**Tb927.1.3110 (soluble N-ethylmaleimide sensitive factor (NSF) attachment protein, putative), Trypanosoma brucei**

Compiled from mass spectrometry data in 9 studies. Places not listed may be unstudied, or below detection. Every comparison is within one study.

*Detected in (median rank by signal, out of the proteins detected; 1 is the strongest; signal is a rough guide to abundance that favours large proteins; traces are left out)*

• bloodstream-form parasites (Trypanosoma brucei brucei with Mus musculus): rank 700 of 5300 (1 study)
• bloodstream form: rank 880 of 3900 (1 study)
• cultured cells: rank 1200 of 3500 (7 studies, 900 to 2200)

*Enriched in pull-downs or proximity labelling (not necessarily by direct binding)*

• streptavidin pull-downs from Trypanosoma brucei bloodstream forms | CARP3-BirA* proximity labelling vs control | quantified only in CARP3-BirA* (n=3)